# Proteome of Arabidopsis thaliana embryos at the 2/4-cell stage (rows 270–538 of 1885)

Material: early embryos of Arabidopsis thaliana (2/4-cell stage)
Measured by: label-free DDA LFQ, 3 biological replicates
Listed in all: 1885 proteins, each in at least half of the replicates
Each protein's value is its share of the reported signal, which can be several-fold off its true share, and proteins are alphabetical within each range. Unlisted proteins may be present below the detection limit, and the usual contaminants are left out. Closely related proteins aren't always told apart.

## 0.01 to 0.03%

| gene name | protein id | protein name |
| --- | --- | --- |
| AAC2 | P40941 | ADP,ATP carrier protein 2, mitochondrial |
| ABH1 | Q9SIU2 | Nuclear cap-binding protein subunit 1 |
| accD | P56765 | Acetyl-coenzyme A carboxylase carboxyl transferase subunit beta, chloroplastic |
| ACT2 | Q96292 | Actin-2 |
| ACX1 | O65202 | Peroxisomal acyl-coenzyme A oxidase 1 |
| ADK1 | O82514 | Adenylate kinase 4 |
| AGO1 | O04379 | Protein argonaute 1 |
| AGO4 | Q9ZVD5 | Protein argonaute 4 |
| AKR2B | Q29Q26 | Ankyrin repeat domain-containing protein 2B |
| ALKBH10B | Q9ZT92 | RNA demethylase ALKBH10B |
| ALS | P17597 | Acetolactate synthase, chloroplastic |
| APL2 | P55230 | Glucose-1-phosphate adenylyltransferase large subunit 2, chloroplastic |
| APS1 | P55228 | Glucose-1-phosphate adenylyltransferase small subunit, chloroplastic |
| APX1 | Q05431 | L-ascorbate peroxidase 1, cytosolic |
| ASNAP2 | Q9SPE6 | Alpha-soluble NSF attachment protein 2 |
| At1g04170 | AT1G04170 | protein-synthesizing GTPase |
| At1g07750 | AT1G07750 | AT1G07750 protein |
| At1g08110 | Q8H0V3 | Lactoylglutathione lyase |
| At1g09640 | O04487 | Probable elongation factor 1-gamma 1 |
| At1g09870 | AT1G09870 | Multiple inositol polyphosphate phosphatase 1 |
| AT1G17100.1 | AT1G17100.1 |  |
| At1g47840 | Q9FZG4 | Hexokinase-like 1 protein |
| At1g51650 | Q96253 | ATP synthase subunit epsilon, mitochondrial |
| At1g63810 | AT1G63810 | Nucleolar protein |
| AT1G66410.1 | AT1G66410.1 |  |
| At1g76140 | AT1G76140 | Prolyl endopeptidase |
| At2g20420 | O82662 | Succinate--CoA ligase [ADP-forming] subunit beta, mitochondrial |
| At2g21390 | Q9SJT9 | Coatomer subunit alpha-2 |
| At2g21870 | Q9SJ12 | Probable ATP synthase 24 kDa subunit, mitochondrial |
| At2g25970 | AT2G25970 | K Homology domain-containing protein |
| At2g30620 | P26569 | Histone H1.2 |
| At2g33210 | Q8L7B5 | Chaperonin CPN60-like 1, mitochondrial |
| At2g33845 | AT2G33845 | Expressed protein |
| At2g40660 | AT2G40660 | Nucleic acid-binding, OB-fold-like protein |
| At3g04830 | AT3G04830 | ER membrane protein complex subunit 2 |
| At3g10980 | AT3G10980 | (thale cress) hypothetical protein |
| At3g11710 | Q9ZPI1 | Lysine--tRNA ligase, cytoplasmic |
| At3g20720 | AT3G20720 | Amino-terminal region of chorein |
| At3g22220 | AT3G22220 | HAT transposon superfamily |
| At3g23450 | AT3G23450 | Uncharacterized protein At3g23450 |
| At3g50230 | AT3G50230 | Protein kinase domain-containing protein |
| At3g55410 | AT3G55410 | 2-oxoglutarate dehydrogenase, E1 subunit-like protein |
| At3g56130 | AT3G56130 | Lipoyl-binding domain-containing protein |
| At3g58610 | Q05758 | Ketol-acid reductoisomerase, chloroplastic |
| At3g59480 | Q9M1B9 | Probable fructokinase-4 |
| At4g10320 | F4JLM5 | Isoleucine--tRNA ligase, cytoplasmic |
| At4g10480 | Q9SZY1 | Nascent polypeptide-associated complex subunit alpha-like protein 4 |
| At4g13550 | AT4G13550 | Uncharacterized protein At4g13550 |
| At4g18440 | AT4G18440 | Adenylosuccinate lyase |
| At4g21105 | AT4G21105 | Cytochrome-c oxidase/ electron carrier |
| At4g21110 | AT4G21110 | AT4g21110/F7J7_50 |
| At4g21660 | AT4G21660 | Spliceosome associated protein-like |
| At4g33080 | AT4G33080 | non-specific serine/threonine protein kinase |
| AT4G35490.1 | AT4G35490.1 |  |
| At4g38760 | AT4G38760 | Uncharacterized protein AT4g38760 |
| At4g39280 | Q9T034 | Phenylalanine--tRNA ligase alpha subunit, cytoplasmic |
| At5g02240 | Q94EG6 | Uncharacterized protein At5g02240 |
| At5g08300 | P68209 | Succinate--CoA ligase [ADP-forming] subunit alpha-1, mitochondrial |
| AT5G08450.1 | AT5G08450.1 |  |
| At5g15980 | Q8LPF1 | Small ribosomal subunit protein mS81 (rPPR8) |
| At5g16810 | AT5G16810 | Protein kinase domain-containing protein |
| At5g25754 | AT5G25754 | Eukaryotic translation initiation factor 3 subunit L |
| At5g27470 | Q39230 | Serine--tRNA ligase, cytoplasmic |
| AT5G47350.1 | AT5G47350.1 |  |
| At5g52840 | Q9FLX7 | Probable NADH dehydrogenase [ubiquinone] 1 alpha subcomplex subunit 5, mitochondrial |
| atpB | P19366 | ATP synthase subunit beta, chloroplastic |
| BRR2A | Q9SYP1 | DExH-box ATP-dependent RNA helicase DExH12 |
| CBF5 | Q9LD90 | H/ACA ribonucleoprotein complex subunit 4 |
| CCaP1 | Q9SXE9 | Cytosolic calcium-binding protein 1 |
| CCT6B | Q8L7N0 | T-complex protein 1 subunit zeta 2 |
| CHR5 | F4IV99 | Protein CHROMATIN REMODELING 5 |
| CLPC1 | Q9FI56 | Chaperone protein ClpC1, chloroplastic |
| CPX1 | Q9LR75 | Coproporphyrinogen-III oxidase 1, chloroplastic |
| CRPK1 | Q93YN1 | Cold-responsive protein kinase 1 |
| CSN7 | Q94JU3 | COP9 signalosome complex subunit 7 |
| DEK4 | F4K4Y5 | DEK domain-containing chromatin-associated protein 4 |
| ECT2 | Q9LJE5 | YTH domain-containing protein ECT2 |
| EIF2B | Q41969 | Eukaryotic translation initiation factor 2 subunit beta |
| FBA6 | Q9SJQ9 | Fructose-bisphosphate aldolase 6, cytosolic |
| FLA8 | O22126 | Fasciclin-like arabinogalactan protein 8 |
| FMT | F4J5S1 | Clustered mitochondria protein |
| FRS11 | Q9SY66 | Protein FAR1-RELATED SEQUENCE 11 |
| FUM1 | P93033 | Fumarate hydratase 1, mitochondrial |
| GAPCP2 | Q5E924 | Glyceraldehyde-3-phosphate dehydrogenase GAPCP2, chloroplastic |
| GGAT1 | Q9LR30 | Glutamate--glyoxylate aminotransferase 1 |
| GLIP5 | Q9SSA7 | GDSL esterase/lipase 5 |
| GPX8 | Q8LBU2 | Probable glutathione peroxidase 8 |
| GRF1 | P42643 | 14-3-3-like protein GF14 chi |
| GRF3 | P42644 | 14-3-3-like protein GF14 psi |
| GRF9 | Q96299 | 14-3-3-like protein GF14 mu |
| HACL | Q9LF46 | 2-hydroxyacyl-CoA lyase |
| HIRD11 | Q9SLJ2 | Dehydrin HIRD11 |
| HMG2 | P43256 | 3-hydroxy-3-methylglutaryl-coenzyme A reductase 2 |
| HSP70-6 | Q9STW6 | Heat shock 70 kDa protein 6, chloroplastic |
| HTD1 | Q9ZUN8 | Protein HEAT STRESS TOLERANT DWD 1 |
| IMPA2 | F4JL11 | Importin subunit alpha-2 |
| JAL35 | O04309 | Jacalin-related lectin 35 |
| KCS12 | Q9SIB2 | 3-ketoacyl-CoA synthase 12 |
| LAP2 | Q944P7 | Leucine aminopeptidase 2, chloroplastic |
| LTA2 | Q9SQI8 | Dihydrolipoyllysine-residue acetyltransferase component 4 of pyruvate dehydrogenase complex, chloroplastic |
| LYSA2 | Q94A94 | Diaminopimelate decarboxylase 2, chloroplastic |
| MBF1B | Q9LXT3 | Multiprotein-bridging factor 1b |
| MDAR5 | P92947 | Monodehydroascorbate reductase, chloroplastic/mitochondrial |
| MPPbeta | Q42290 | Probable mitochondrial-processing peptidase subunit beta, mitochondrial |
| MSI4 | O22607 | WD-40 repeat-containing protein MSI4 |
| NADP-ME4 | Q9CA83 | NADP-dependent malic enzyme 4, chloroplastic |
| NAP1;2 | Q9ZUP3 | Nucleosome assembly protein 1;2 |
| NOP5-2 | Q9MAB3 | Probable nucleolar protein 5-2 |
| NUDT3 | Q8L831 | Nudix hydrolase 3 |
| OOP | Q94AM1 | Organellar oligopeptidase A, chloroplastic/mitochondrial |
| P23-1 | Q8L7U4 | Co-chaperone protein p23-1 |
| PAB2 | P42731 | Polyadenylate-binding protein 2 |
| PAB4 | O22173 | Polyadenylate-binding protein 4 |
| PAD1 | P30186 | Proteasome subunit alpha type-7-A |
| PBD2 | O24633 | Proteasome subunit beta type-2-B |
| PDIL2-1 | O22263 | Protein disulfide-isomerase like 2-1 |
| PDS5C | Q8GUP3 | Sister chromatid cohesion protein PDS5 homolog C |
| PDS5E | Q9S9P0 | Sister chromatid cohesion protein PDS5 homolog E |
| PED1 | Q56WD9 | 3-ketoacyl-CoA thiolase 2, peroxisomal |
| PFP-BETA1 | Q8W4M5 | Pyrophosphate--fructose 6-phosphate 1-phosphotransferase subunit beta 1 |
| PGD3 | Q9FFR3 | 6-phosphogluconate dehydrogenase, decarboxylating 3, chloroplastic |
| PGM2 | Q9M9K1 | Probable 2,3-bisphosphoglycerate-independent phosphoglycerate mutase 2 |
| PHB2 | Q9ZNT7 | Prohibitin-2, mitochondrial |
| PHYA | P14712 | Phytochrome A |
| PIR | Q5S2C3 | Protein PIR |
| PPC2 | Q5GM68 | Phosphoenolpyruvate carboxylase 2 |
| PRMT14 | A3KPF2 | Probable histone-arginine methyltransferase 1.4 |
| PRP39-1 | Q93ZR3 | Pre-mRNA-processing factor 39-1 |
| psbC | P56778 | Photosystem II CP43 reaction center protein |
| RABE1E | Q9SF91 | Ras-related protein RABE1e |
| RBG8 | Q03251 | Glycine-rich RNA-binding protein 8 |
| REC2 | F4JKH6 | Protein REDUCED CHLOROPLAST COVERAGE 2 |
| RH12 | Q9M2E0 | DEAD-box ATP-dependent RNA helicase 12 |
| RH3 | Q8L7S8 | DEAD-box ATP-dependent RNA helicase 3, chloroplastic |
| RH37 | Q84W89 | DEAD-box ATP-dependent RNA helicase 37 |
| RLP29 | Q9SJH6 | Receptor like protein 29 |
| RPL10AA | Q8VZB9 | Large ribosomal subunit protein uL1z |
| RPL12A | P36210 | Large ribosomal subunit protein bL12cz |
| RPL19B | Q9LUQ6 | Large ribosomal subunit protein eL19z |
| RPL27B | Q8LCL3 | Large ribosomal subunit protein eL27y |
| RPL30B | Q8VZ19 | Large ribosomal subunit protein eL30y |
| RPL34A | Q42351 | Large ribosomal subunit protein eL34z |
| RPL36B | Q9M352 | Large ribosomal subunit protein eL36y |
| RPL39A | P51424 | Large ribosomal subunit protein eL39z/eL39x |
| RPL9D | Q9SZX9 | Large ribosomal subunit protein uL6x |
| RPN11 | Q9LT08 | 26S proteasome non-ATPase regulatory subunit 14 homolog |
| RPP2C | Q9LH85 | Large ribosomal subunit protein P2x |
| RPP3B | Q9LVC9 | Large ribosomal subunit protein P3y |
| RPS19 | P39697 | Small ribosomal subunit protein uS19m |
| RPS19A | Q9SGA6 | Small ribosomal subunit protein eS19z |
| RPS20B | Q9STY6 | Small ribosomal subunit protein uS10y |
| RPS25E | Q9T029 | Small ribosomal subunit protein eS25w |
| RPS27A | O64650 | Small ribosomal subunit protein eS27z |
| RPS3B | Q9M339 | Small ribosomal subunit protein uS3y |
| RPT3 | Q9SEI4 | 26S proteasome regulatory subunit 6B homolog |
| RS41 | P92966 | Serine/arginine-rich splicing factor RS41 |
| SR34 | O22315 | Serine/arginine-rich-splicing factor SR34 |
| STL2P | Q39221 | SEC12-like protein 2 |
| STR1 | O64530 | Thiosulfate/3-mercaptopyruvate sulfurtransferase 1, mitochondrial |
| TAF1 | Q8LRK9 | Transcription initiation factor TFIID subunit 1 |
| THI1 | Q38814 | Thiamine thiazole synthase, chloroplastic |
| THY-1 | Q05762 | Bifunctional dihydrofolate reductase-thymidylate synthase 1 |
| TIF3B1 | Q9C5Z1 | Eukaryotic translation initiation factor 3 subunit B |
| TIF3C1 | O49160 | Eukaryotic translation initiation factor 3 subunit C |
| TIF3K1 | Q9SZA3 | Eukaryotic translation initiation factor 3 subunit K |
| TIM | Q9SKP6 | Triosephosphate isomerase, chloroplastic |
| TKL-1 | Q8RWV0 | Transketolase-1, chloroplastic |
| TMN9 | Q9C5N2 | Transmembrane 9 superfamily member 9 |
| TOC159 | O81283 | Translocase of chloroplast 159, chloroplastic |
| TOM9-2 | Q9FNC9 | Mitochondrial import receptor subunit TOM9-2 |
| TRS130 | F4K0C4 | Trafficking protein particle complex II-specific subunit 130 homolog |
| U1A | Q39244 | U1 small nuclear ribonucleoprotein A |
| U2AF65A | O23212 | Splicing factor U2af large subunit A |
| UBP6 | Q949Y0 | Ubiquitin carboxyl-terminal hydrolase 6 |
| UGGT | Q0WL80 | UDP-glucose:glycoprotein glucosyltransferase |
| UGP2 | Q9M9P3 | UTP--glucose-1-phosphate uridylyltransferase 2 |
| VDAC1 | Q9SRH5 | Mitochondrial outer membrane protein porin 1 |
| VDAC3 | Q9SMX3 | Mitochondrial outer membrane protein porin 3 |
| VHA-B1 | P11574 | V-type proton ATPase subunit B1 |
| YMF19 | P93303 | ATP synthase protein YMF19 |

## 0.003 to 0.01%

| gene | accession | protein name |
| --- | --- | --- |
| 3BETAHSD/D2 | Q67ZE1 | 3beta-hydroxysteroid-dehydrogenase/decarboxylase isoform 2 |
| ACLB-1 | Q9C522 | ATP-citrate synthase beta chain protein 1 |
| AGO9 | Q84VQ0 | Protein argonaute 9 |
| AKR2A | Q9SAR5 | Ankyrin repeat domain-containing protein 2A |
| ARP2 | P22738 | Large ribosomal subunit protein uL3y |
| At1g53240 | Q9ZP06 | Malate dehydrogenase 1, mitochondrial |
| At1g62020 | Q94A40 | Coatomer subunit alpha-1 |
| At1g80270 | Q9C977 | Pentatricopeptide repeat-containing protein At1g80270, mitochondrial |
| At2g35040 | AT2G35040 | MGS-like domain-containing protein |
| At2g37500 | Q9ZUR7 | Arginine biosynthesis bifunctional protein ArgJ, chloroplastic |
| At3g04600 | Q9SR15 | Tryptophan--tRNA ligase, cytoplasmic |
| AT3G47800.1 | AT3G47800.1 |  |
| AT4G22010.1 | AT4G22010.1 |  |
| At4g24130 | AT4G24130 | (thale cress) hypothetical protein |
| At4g38062 | P0CB23 | Uncharacterized protein At4g38062 |
| At5g08180 | Q9LEY9 | H/ACA ribonucleoprotein complex subunit 2-like protein |
| At5g13030 | AT5G13030 | Selenoprotein O |
| At5g55070 | Q9FLQ4 | Dihydrolipoyllysine-residue succinyltransferase component of 2-oxoglutarate dehydrogenase complex 1, mitochondrial |
| At5g66330 | AT5G66330 | Leucine-rich repeat (LRR) family protein |
| CALS2 | Q9SL03 | Callose synthase 2 |
| CALS9 | Q9SFU6 | Callose synthase 9 |
| CCT5 | O04450 | T-complex protein 1 subunit epsilon |
| CDT1A | Q9SJW9 | CDT1-like protein a, chloroplastic |
| CKL3 | Q93Z18 | Casein kinase 1-like protein 3 |
| CLMP1 | O48802 | Protein CLMP1 |
| CLPP3 | Q9SXJ6 | ATP-dependent Clp protease proteolytic subunit 3, chloroplastic |
| COX6B-1 | Q9S7L9 | Cytochrome c oxidase subunit 6b-1 |
| CSN5A | Q8LAZ7 | COP9 signalosome complex subunit 5a |
| CYC1-2 | Q9FKS5 | Cytochrome c1 2, heme protein, mitochondrial |
| DCR | Q9FF86 | BAHD acyltransferase DCR |
| DHS1 | P29976 | Phospho-2-dehydro-3-deoxyheptonate aldolase 1, chloroplastic |
| DRG3 | Q9SVA6 | Developmentally-regulated G-protein 3 |
| DRP1A | P42697 | Phragmoplastin DRP1A |
| DTC | Q9C5M0 | Mitochondrial dicarboxylate/tricarboxylate transporter DTC |
| EIF4B3 | Q9SZP8 | Eukaryotic translation initiation factor 4B3 |
| EMB1467 | Q9FGI6 | NADH dehydrogenase [ubiquinone] iron-sulfur protein 1, mitochondrial |
| ERF1-2 | Q9LPV8 | Eukaryotic peptide chain release factor subunit 1-2 |
| FHA2 | Q9SFV2 | FHA domain-containing protein FHA2 |
| GAMMACA2 | Q9C6B3 | Gamma carbonic anhydrase 2, mitochondrial |
| GLDP2 | O80988 | Glycine dehydrogenase (decarboxylating) 2, mitochondrial |
| GRF6 | P48349 | 14-3-3-like protein G-BOX factor 14 lambda |
| HIT4 | A2RVJ8 | Protein HEAT INTOLERANT 4 |
| IMPA3 | O04294 | Importin subunit alpha-3 |
| IPP2 | Q42553 | Isopentenyl-diphosphate Delta-isomerase II, chloroplastic |
| LAP1 | P30184 | Leucine aminopeptidase 1 |
| MCM7 | P43299 | DNA replication licensing factor MCM7 |
| MKK4 | O80397 | Mitogen-activated protein kinase kinase 4 |
| MORF8 | Q9LKA5 | Multiple organellar RNA editing factor 8, chloroplastic/mitochondrial |
| MSL10 | Q9LYG9 | Mechanosensitive ion channel protein 10 |
| NAD-ME1 | Q9SIU0 | NAD-dependent malic enzyme 1, mitochondrial |
| NDPK3 | O49203 | Nucleoside diphosphate kinase III, chloroplastic/mitochondrial |
| NTF2 | Q9FME2 | Nuclear transport factor 2 |
| PAB5 | Q05196 | Polyadenylate-binding protein 5 |
| PETs | Q9SZD6 | Polyprotein of EF-Ts, chloroplastic |
| PGK3 | Q9SAJ4 | Phosphoglycerate kinase 3, cytosolic |
| PLDALPHA1 | Q38882 | Phospholipase D alpha 1 |
| PMD2 | Q9SHJ6 | Peroxisomal and mitochondrial division factor 2 |
| PME58 | Q9FJ21 | Probable pectinesterase/pectinesterase inhibitor 58 |
| POP2 | Q94CE5 | Gamma-aminobutyrate transaminase POP2, mitochondrial |
| PPI1 | O23144 | Proton pump-interactor 1 |
| PYRE-F | Q42586 | Uridine 5'-monophosphate synthase |
| RANBP1A | Q9LMK7 | Ran-binding protein 1 homolog a |
| RBCS-1A | P10795 | Ribulose bisphosphate carboxylase small subunit 1A, chloroplastic |
| RBP45C | Q93W34 | Polyadenylate-binding protein RBP45C |
| RPL10AC | P59231 | Large ribosomal subunit protein uL1x |
| RPL14A | Q9SIM4 | Large ribosomal subunit protein eL14z |
| RPN1B | Q6XJG8 | 26S proteasome non-ATPase regulatory subunit 2 homolog B |
| RPN3A | Q9LNU4 | 26S proteasome non-ATPase regulatory subunit 3 homolog A |
| RPN8A | O24412 | 26S proteasome non-ATPase regulatory subunit 7 homolog A |
| RPP2E | Q9LUK2 | Large ribosomal subunit protein P2v |
| RPS9C | Q9FLF0 | Small ribosomal subunit protein uS4y |
| RS2Z32 | Q9FYB7 | Serine/arginine-rich splicing factor RS2Z32 |
| SBE3 | D2WL32 | 1,4-alpha-glucan-branching enzyme 3, chloroplastic/amyloplastic |
| SKI3 | F4I3Z5 | Tetratricopeptide repeat protein SKI3 |
| SMT1 | Q9LM02 | Cycloartenol-C-24-methyltransferase |
| SPT6 | A8MS85 | Transcription elongation factor SPT6 homolog |
| SWA2 | F4IDC2 | Protein SLOW WALKER 2 |
| TBL16 | F4K5L5 | Protein trichome birefringence-like 16 |
| TIC40 | Q9FMD5 | Protein TIC 40, chloroplastic |
| TIF3E1 | Q9C5Z3 | Eukaryotic translation initiation factor 3 subunit E |
| TIF4A-2 | P41377 | Eukaryotic initiation factor 4A-2 |
| TOC132 | Q9SLF3 | Translocase of chloroplast 132, chloroplastic |
| TOL1 | Q9LFL3 | TOM1-like protein 1 |
| TSN2 | Q9FLT0 | Ribonuclease TUDOR 2 |
| TUBB7 | P29515 | Tubulin beta-7 chain |
| TWN2 | P93736 | Valine--tRNA ligase, mitochondrial 1 |
| UGD3 | Q9LF33 | UDP-glucose 6-dehydrogenase 3 |
| VDAC2 | Q9FJX3 | Mitochondrial outer membrane protein porin 2 |
| XI-2 | Q9LKB9 | Myosin-6 |